== PF3D7_1365800 (Uncharacterized protein), Plasmodium falciparum ==

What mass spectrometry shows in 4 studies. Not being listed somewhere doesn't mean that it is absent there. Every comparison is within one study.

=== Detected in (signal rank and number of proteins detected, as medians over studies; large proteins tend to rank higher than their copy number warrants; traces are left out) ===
* gametocytes  rank 1400 of 4300 (1 study)
* cultured cells  rank 2200 of 3800 (2 studies, 2000 to 2400)
* asexual blood stage (Plasmodium falciparum with Homo sapiens)  rank 3300 of 5900 (1 study)

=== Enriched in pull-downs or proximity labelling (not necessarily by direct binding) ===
* PhIL1-BirA-GFP with biotin vs wild-type 3D7 with biotin — streptavidin pull-downs from Plasmodium falciparum PfPhIL1-BirA-GFP blood-stage parasites vs streptavidin pull-downs from Plasmodium falciparum 3D7 blood-stage parasites — 8.9-fold (n=2)